At1g11320, GDSL esterase/lipase in Arabidopsis thaliana

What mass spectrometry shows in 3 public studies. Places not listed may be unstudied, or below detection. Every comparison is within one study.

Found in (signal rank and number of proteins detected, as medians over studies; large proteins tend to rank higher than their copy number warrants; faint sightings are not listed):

  seed; #4300 of 7800 (1 study)
  seedling; #4200 of 6800 (1 study)

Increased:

  Cvi-0 vs Col-0, imbibed seeds, polysomal fraction — seeds of Arabidopsis thaliana accession Cvi-0 vs seeds of Arabidopsis thaliana accession Col-0 — 4.4x (n=3)